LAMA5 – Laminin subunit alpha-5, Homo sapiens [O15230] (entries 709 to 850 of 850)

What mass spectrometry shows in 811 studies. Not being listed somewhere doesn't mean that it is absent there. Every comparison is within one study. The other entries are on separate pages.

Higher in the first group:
laminar vs oscillatory shear stress, in human umbilical vein endothelial cells (HUVEC) cultured under flow or static conditions: 2-fold (n=4)

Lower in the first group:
22Rv1 prostate cancer cells vs benign RWPE-1 cells, both in MEM, in human 22Rv1 prostate cancer cells vs human RWPE-1 benign prostate epithelial cells: 5.4-fold (n=3)
riboflavin-deficient vs 1 µM riboflavin medium, 96 h, in human A375 melanoma cells: 1.6-fold (n=5)
riboflavin-deficient vs 1 µM riboflavin medium, 144 h, in human A375 melanoma cells: 3-fold (n=5)
CR-1-31-B (10 nM, 36 h) vs DMSO, in human A375 melanoma cells: quantified only in A375 DMSO (n=4)
PR8 wild-type influenza A virus infection vs mock, in human A549 cells: 2.4-fold (n=6)
PR8 virus with NS1 F103/M106 infection vs mock, in human A549 cells: 4.9-fold (n=6)
influenza A virus infection (18 h) vs mock, in human A549 cells: 4.5-fold (n=3)
tubercidin vs DMSO, SARS-CoV infected, in human A549-ACE2 cells: 1.9-fold (n=4)
tubercidin vs DMSO, SARS-CoV-2 infected, in human A549-ACE2 cells: 1.9-fold (n=4)
SARS-CoV-2 infection (24 h) vs uninfected, in human A549-ACE2 cells: 1.4-fold (n=2)
HSL siRNA knockdown vs control GFP siRNA, in conditioned medium of human adipocytes differentiated in culture from adipose-derived stem cells: 1.8-fold (n=8)
adrenocortical tumour vs normal adrenal tissue, in adrenal gland tissue from children: 3.2-fold (n=32)
about 26 weeks vs about 20 weeks of gestation, in albumin-depleted amniotic fluid from pregnant women: 1.4-fold (n=7)
term vs second trimester gestation, in extracellular vesicles isolated from human amniotic fluid: 3.4-fold (n=6)
prototypic OROV BeAn infection vs mock, in brain organoids derived from human induced pluripotent stem cells: quantified only in Mock (n=3)
novel reassortant OROV infection vs mock, in brain organoids derived from human induced pluripotent stem cells: quantified only in Mock (n=3)
triple-negative breast tumor vs matched adjacent non-tumor tissue, in surgically resected breast tissue from patients with triple-negative breast cancer: 3.3-fold (n=9)
SARS-CoV-2 infection (24 h) vs mock, in human Calu-3 cells: 1.4-fold (n=3)
subarachnoid hemorrhage vs control, in cerebrospinal fluid from human patients: 1.7-fold (n=4)
primary colorectal cancer tumour vs normal colon tissue, in formalin-fixed paraffin-embedded tissue from colorectal cancer patients: 3.6-fold (n=16)
primary colorectal carcinoma vs normal adjacent mucosa, in colon tissue of patients with metastatic colorectal cancer: 5.4-fold (n=4)
colorectal cancer tumor vs adjacent normal tissue, in colon tissue from colorectal cancer patients: 2.4-fold (n=45)
cortical organoids (IDMA medium) vs undifferentiated iPSCs, in 10-week cortical organoids differentiated from human induced pluripotent stem cells vs human induced pluripotent stem cells (UCLiOO017-A-1 line): quantified only in iPSC (n=3)
covalent PIN1 inhibitor CL41 vs DMSO, in cultured human cells: 1.6-fold (n=2)
covalent PIN1 inhibitor CL71 vs DMSO, in cultured human cells: 1.8-fold (n=2)
covalent PIN1 inhibitor CL74 vs DMSO, in cultured human cells: 1.3-fold (n=2)
Torin plus CK2 inhibitor vs Torin alone, in cultured human cells (FamB set): 1.9-fold (n=4)
30 days of differentiation vs undifferentiated stem cells, in human neocortex-derived neuroepithelial stem cell cultures: 9-fold (n=3)
60 days of differentiation vs undifferentiated stem cells, in human neocortex-derived neuroepithelial stem cell cultures: 11-fold (n=3)
90 days of differentiation vs undifferentiated stem cells, in human neocortex-derived neuroepithelial stem cell cultures: 12-fold (n=3)
120 days of differentiation vs undifferentiated stem cells, in human neocortex-derived neuroepithelial stem cell cultures: 6.2-fold (n=2)
embryoid bodies vs iPSCs, in embryoid bodies differentiated from human hi12 iPSCs vs human hi12 induced pluripotent stem cells: 5.2-fold (n=3)
neoplastic parenchyma vs histologically healthy acinar parenchyma, in microdissected parenchymal regions of pancreas from pancreatic ductal adenocarcinoma patients: 2.2-fold (n=9)
LAMP2A knockdown vs control, in patient-derived human glioblastoma stem cells: 7.6-fold (n=4)
5 µM FRB56 vs untreated, in patient-derived GNS166 glioma stem cells cultured as adherent neural stem cell cultures: 1.8-fold (n=4)
KRAS G13D vs wild-type KRAS expression, in human HEK293 Flp-In T-REx cells with tetracycline-induced KRAS-APEX2 fusion: 1.6-fold (n=3)
COX6B1 knockout vs wild type, in human HEK293 cells: 2.1-fold (n=3)
hypoxia (1% O2, 1 week) vs normoxia (21% O2), in human HEK293 wild-type cells: 4.7-fold (n=3)
doxycycline-induced SPG7 E409Q vs uninduced (DMSO), in human HEK cells with inducible His-tagged SPG7: 1.7-fold (n=5)
MLN4924 (2 µM, 24 h) vs DMSO, in human HEK293T cells: 2.2-fold (n=3)
HNF4A DNA-binding domain deletion vs wild type, at day 9, in hepatic progenitor cells (day 9 of differentiation) derived from human embryonic stem cells: 5.3-fold (n=4)
acetaminophen plus interleukin-6 vs interleukin-6 alone, in human HepG2 hepatoma cells: 1.8-fold (n=3)
diclofenac plus interleukin-6 vs interleukin-6 alone, in human HepG2 hepatoma cells: 1.7-fold (n=3)
Zika virus infection vs mock, in empty-vector control cells, in human Huh7.5 hepatoma cells transduced with lentivirus: 4.7-fold (n=4)
dengue virus 2 infection vs mock, in empty-vector control cells, in human Huh7.5 hepatoma cells transduced with lentivirus: 7.3-fold (n=5)
replicative senescence vs proliferative, in human IMR90 lung fibroblasts: 1.6-fold (n=4)
replicative senescence vs proliferative, both treated with 8 uM Bortezomib for 4 h, in human IMR90 lung fibroblasts: quantified only in Prolif. + Bortezomib (n=4)
Ngn2-induced neurons (18 days) vs hiPSCs, in human hiPSC-derived Ngn2-induced neurons vs human hiPSCs: 2.5-fold (n=2)
day 28 of neuronal differentiation vs undifferentiated iPSCs, in human KOLF2.1J iPSCs differentiated into neurons in culture: 1.8-fold (n=5)
erdafitinib-resistant vs parental, in human JMSU1 bladder cancer cells: 2.8-fold (n=3)
pitavastatin plus GGPP vs pitavastatin alone, in BRAF-inhibitor resistant cells, in human K029A melanoma cells: 2.1-fold (n=3)
ATP6V1E1 knockdown vs non-targeting control, in lysosomes isolated by Lyso-IP from human K562 CRISPRi cells (total lysosomal extract): 1.5-fold (n=3)
chromophobe renal cell carcinoma tumour vs adjacent healthy kidney tissue, in adjacent non-tumour kidney tissue from patients with chromophobe renal cell carcinoma: 2.6-fold (n=10)
day 34 vs day 22 of differentiation, in kidney organoids differentiated from human induced pluripotent stem cells: 2.3-fold (n=3)
HFrEF with right ventricular dysfunction vs non-failing donor hearts, in left ventricular myocardium of human hearts: 3.1-fold (n=10)
LNCaP prostate cancer cells vs benign RWPE-1 cells, both in MEM, in human LNCaP prostate cancer cells vs human RWPE-1 benign prostate epithelial cells: 5.4-fold (n=3)
lung tumor vs normal tumor-adjacent tissue, in lung tissue of non-small cell lung cancer patients: 4.3-fold (n=25)
CL1-5 cell line vs CL1-0 cell line, in membrane proteins from human lung adenocarcinoma cell lines: quantified only in CL1-0 (n=3)
TGF-β1 vs untreated, in human LX-2 hepatic stellate cell line lysates: 1.7-fold (n=6)
TGF-β1 vs untreated, in conditioned medium of human LX-2 hepatic stellate cell line: 2.8-fold (n=4)
tamoxifen-resistant (TAMR) vs parental, both serum-starved and unstimulated, in human MCF7 breast cancer cells: 1.9-fold (n=3)
palbociclib (7 days) vs DMSO, in serum-free culture medium of human MDA-MB-231 breast cancer cells: 1.5-fold (n=3)
Melbourne Medium vs conventional DMEM, both in 2D culture, in human MDA-MB-231 breast cancer cells: 5.9-fold (n=4)
actinomycin D (18 h) vs untreated, in human MDA-MB-231 breast cancer cells: 1.9-fold (n=5)
CX-5461 (18 h) vs untreated, in human MDA-MB-231 breast cancer cells: 3.1-fold (n=5)
BMH-21 (18 h) vs untreated, in human MDA-MB-231 breast cancer cells: 2.3-fold (n=5)
TR-57 (150 nM, 48 h) vs DMSO vehicle, in human MDA-MB-231 triple-negative breast cancer cells: 2-fold (n=11)
formalin-fixed paraffin-embedded vs fresh frozen preservation, in WHO grade I meningioma tumour tissue from patients: 2.3-fold (n=8)
day 2 vs day 0 of adipogenic induction, no inhibitor, in human mesenchymal stem cells during induced adipogenic differentiation: 1.9-fold (n=3)
doxycycline-induced CDS2 knockout vs DMSO vehicle, in human OMM2.5 uveal melanoma cells expressing Cas9 with a doxycycline-inducible CDS2 sgRNA: 1.5-fold (n=3)
pancreatic ductal adenocarcinoma vs normal, in formalin-fixed paraffin-embedded pancreas tissue from people: 1.6-fold (n=9)
5 uM brequinar (7 days) vs DMSO, in human PaTu-8902 pancreatic cancer cells: 2.5-fold (n=3)
compound T (48 h) vs DMSO, in human PC3 cells: 1.7-fold (n=3)
JNJ-64619178 plus indisulam (96 h) vs DMSO, in human PSN1 pancreatic cancer cells: 1.6-fold (n=8)
12 h after enzymatic dissociation vs undissociated monolayer, in human induced pluripotent stem cell-derived retinal pigment epithelium monolayers: 2.3-fold (n=3)
48 h after enzymatic dissociation vs undissociated monolayer, in human induced pluripotent stem cell-derived retinal pigment epithelium monolayers: 2-fold (n=3)
FLCN knockout vs FLCN wild-type, in human RPTEC/TERT1 renal proximal tubular epithelial cells: 2.4-fold (n=3)
SW620 vs SW480 cells, in human SW620 colorectal adenocarcinoma cells vs human SW480 colorectal adenocarcinoma cells: 1.4-fold (n=3)
temozolomide for 6 days vs untreated, in human U251 glioblastoma cells under continuous temozolomide treatment: 1.6-fold (n=5)
temozolomide for 21 days vs untreated, in human U251 glioblastoma cells under continuous temozolomide treatment: 1.5-fold (n=5)
39 °C vs 37 °C in non-silencing control cells, in human U-2 OS osteosarcoma cells: 1.5-fold (n=4)
32 °C vs 37 °C in CPSF6 knockdown cells, in human U-2 OS osteosarcoma cells: 1.7-fold (n=4)
oscillatory shear stress vs static, in human umbilical vein endothelial cells (HUVEC) cultured under flow or static conditions: 2-fold (n=4)
fibroid vs myometrium, in uterine fibroid tissue from women undergoing surgery vs uterine myometrium tissue from women undergoing surgery for uterine fibroids: 1.7-fold (n=39)
reconditioning with whole blood vs decellularized, in tissue-engineered human veins: 1.5-fold (n=15)
100 mM ethanol for 48 h vs untreated, in human VL-17A cells (HepG2 derivative overexpressing alcohol dehydrogenase and CYP2E1): 3.1-fold (n=5)

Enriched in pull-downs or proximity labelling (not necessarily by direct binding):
HA-calnexin pull-down vs HA tag alone, mock-infected, in anti-HA pull-downs from human A549 cells constitutively expressing HA-tagged proteins: 21000-fold (n=4)
calnexin-HA pull-down vs untagged-cell pull-down, mock-infected, in anti-HA pull-downs of ER-enriched post-mitochondrial fractions from human A549 cells: 4-fold (n=6)
p62 pull-down vs IgG control, untreated cells, in anti-p62 immunoprecipitates from human A549 cells vs IgG control immunoprecipitates from human A549 cells: 14-fold (n=4)
StcE E447D pull-down vs unenriched lysate, in StcE E447D mucin pull-downs from human Capan-2 pancreatic cancer cell lysate vs human Capan-2 pancreatic cancer cell lysate: 300-fold (n=3)
biotinylated glycoproteins vs non-biotinylated background, parental cells, in culture medium of human 293T cells: quantified only in PAR secretome (n=4)
biotinylated glycoproteins vs non-biotinylated background, TECPR2 mutant cells, in culture medium of human 293T cells: quantified only in MUT secretome (n=4)
GPER1-APEX2 proximity labelling vs APEX2-NES control, in streptavidin pull-downs of biotinylated proteins from human HEK293T cells transiently expressing APEX2 fusion proteins: quantified only in GPER1-APEX2 (n=3)
GPER1-APEX2 with estradiol vs APEX2-NES control, in streptavidin pull-downs of biotinylated proteins from human HEK293T cells transiently expressing APEX2 fusion proteins: quantified only in GPER1-APEX2 + E2 (n=3)
Flag-YTHDC1 pull-down vs empty vector pull-down, in anti-FLAG pull-downs from human HEK293T cells: quantified only in YTHDC1 WT (n=3)
MFN2 pull-down vs IgG control pull-down, in wild-type cells, in anti-MFN2 immunoprecipitations from human MShef11 embryonic stem cells vs anti-IgG control immunoprecipitations from human MShef11 embryonic stem cells: 2.5-fold (n=3)
StcE E447D pull-down vs unenriched lysate, in StcE E447D mucin pull-downs from human OVCAR-3 ovarian cancer cell lysate vs human OVCAR-3 ovarian cancer cell lysate: 85-fold (n=3)
StcE E447D pull-down vs unenriched lysate, in StcE E447D mucin pull-downs from human SK-BR-3 breast cancer cell lysate vs human SK-BR-3 breast cancer cell lysate: 1700-fold (n=3)

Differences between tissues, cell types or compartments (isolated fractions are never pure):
late vs early endosomes, infected without amphotericin B, in Homo sapiens A549 cells: 1.7-fold lower (n=3)
anion exchange early peak vs protein extract, in guanidine-HCl extracts of thoracic aortic aneurysm tissue from patients: 2.7-fold lower (n=3)
anion exchange late peak vs early peak, in guanidine-HCl extracts of thoracic aortic aneurysm tissue from patients: 1.7-fold higher (n=3)
density fraction 4 (endo-lysosomal-enriched EVs) vs fraction 1 (plasma membrane-enriched EVs), in extracellular vesicles isolated by density gradient from postmortem brain tissue of individuals with Alzheimer's disease: 3.3-fold lower (n=8)
immune-enriched vs tumor-enriched cellular neighborhood, in archival FFPE triple-negative breast cancer tissue, laser-microdissected cellular neighborhoods: 2.4-fold lower (n=4)
P1 subpopulation vs unfractionated bulk sEVs, in Homo sapiens cardiac progenitor cells extracellular vesicles: 160-fold lower (n=4)
P2 subpopulation vs unfractionated bulk sEVs, in Homo sapiens cardiac progenitor cells extracellular vesicles: 3.1-fold higher (n=4)
P1 vs P2 subpopulation, in small extracellular vesicles from human cardiac progenitor cell cultures, SEC-separated: 460-fold lower (n=4)
P3 vs P2 subpopulation, in small extracellular vesicles from human cardiac progenitor cell cultures, SEC-separated: 3.6-fold lower (n=4)
artery vs adjacent parenchyma, non-demented control, in Homo sapiens: quantified only in Control artery (n=4)
extracellular vesicles vs input CSF, in Homo sapiens cerebrospinal fluid: 14-fold higher (n=2, technical repeats)
cultured fibroblasts vs cultured keratinocytes, in Homo sapiens: 5.4-fold higher (n=5)
exomeres vs extracellular vesicle pellet, 2D culture, in conditioned medium of human DiFi colorectal cancer cells: 3.3-fold higher (n=3)
exomeres vs extracellular vesicle pellet, 3D culture, in conditioned medium of human DiFi colorectal cancer cells: 12-fold higher (n=3)
supermeres vs extracellular vesicle pellet, 3D culture, in conditioned medium of human DiFi colorectal cancer cells: 2.9-fold higher (n=3)
heavy EVs vs small EVs, in conditioned medium of human DiFi colorectal cancer cells grown in a 3D hollow-fiber bioreactor: 76-fold higher (n=4)
non-vesicular fraction vs small EVs, in conditioned medium of human DiFi colorectal cancer cells grown in a 3D hollow-fiber bioreactor: 28-fold higher (n=4)
epithelium overlying fibroblastic foci vs IPF alveoli, in laser-capture microdissected formalin-fixed lung tissue from humans: 4.1-fold lower (n=11)
FOXJ1-positive vs FOXJ1-negative epithelium, in laser-microdissected epithelial cells from human fallopian tube lesions and high-grade serous carcinoma: 2.6-fold lower (n=25)
fibroblastic focus vs adjacent alveoli, in Homo sapiens: 9.7-fold lower (n=6)
fibroblasts vs iPSCs, in Homo sapiens: 5.9-fold lower (n=3)
foreskin fibroblasts vs H9 embryonic stem cells, in Homo sapiens: 1.8-fold lower (n=3)
foreskin fibroblasts vs HS980 embryonic stem cells, in Homo sapiens: 2.4-fold lower (n=3)
tumor cell regions vs cancer-associated fibroblast regions, in Homo sapiens: 21-fold lower (n=3)
immortalized HCMEC/D3 cells vs primary HBMVEC, in Homo sapiens: 1.5-fold lower (n=3)
microsomes vs cell lysate, in human HEK293T cells expressing cleavable epitope-tagged SEC61b: 1.8-fold lower (n=3)
HepG2 cells vs PH5CH hepatocytes, in Homo sapiens: 8-fold higher (n=3)
HT-29 cells vs iPSCs, in Homo sapiens: 3.4-fold lower (n=3)
neurites vs somata, wild-type ZNF804A, in Homo sapiens iPSC-derived cortical neurons: 2.1-fold higher (n=5)
KURAMOCHI vs OVSAHO cells, in Homo sapiens: 2-fold lower (n=6)
KURAMOCHI vs NIHOVCAR3 cells, in Homo sapiens: 2.6-fold higher (n=6)
KURAMOCHI vs CAOV3 cells, in Homo sapiens: 5-fold higher (n=6)
liver sinusoidal endothelial cells vs hepatocytes, in Homo sapiens: 18-fold higher (n=3)
blood vessels vs alveoli, in laser-microdissected formalin-fixed paraffin-embedded lung sections from people with idiopathic pulmonary fibrosis: 6.2-fold higher (n=3)
MDA-MB-231 exosomes vs MCF7 exosomes, in Homo sapiens extracellular vesicles: 2.1-fold higher (n=4)
MoVes vs small EVs, in extracellular vesicles from human MDA-MB-231 breast cancer cells: 10-fold lower (n=3)
extracellular vesicle fraction vs soluble factor fraction, in serum-free conditioned medium of human MRC5 lung fibroblasts: 18-fold higher (n=5)
large EVs vs small EVs, both from non-demented controls, in Homo sapiens prefrontal cortex: quantified only in control small EVs (n=3, technical repeats)
RKO cells vs iPSCs, in Homo sapiens: 6.4-fold lower (n=3)
skull vs vertebra, in Homo sapiens: 2-fold higher (n=15)
tumor cell compartment vs stroma compartment, primary tumor, in Homo sapiens: 36-fold lower (n=12)
subacromial bursa vs supraspinatus tendon, in Homo sapiens: 2.2-fold higher (n=7)
whole adipose tissue vs stromal vascular fraction, in Homo sapiens: 2-fold higher (n=7)